== Chlamydomonas reinhardtii CHLRE_12g505350v5 (Calcium-transporting ATPase) [A0A2K3D2Z5] ==

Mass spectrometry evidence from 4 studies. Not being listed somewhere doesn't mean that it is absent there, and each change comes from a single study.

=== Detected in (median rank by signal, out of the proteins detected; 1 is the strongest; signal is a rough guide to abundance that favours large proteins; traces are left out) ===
  cultured cells — #5000 of 11000 (1 study)

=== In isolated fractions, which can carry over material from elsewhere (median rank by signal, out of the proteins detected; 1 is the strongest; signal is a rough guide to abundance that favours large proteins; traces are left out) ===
  cultured cells, extracellular vesicles — #17 of 1400 (1 study)
  cilia — #91 of 1100 (1 study)
  cultured cells, cilia — #82 of 820 (1 study)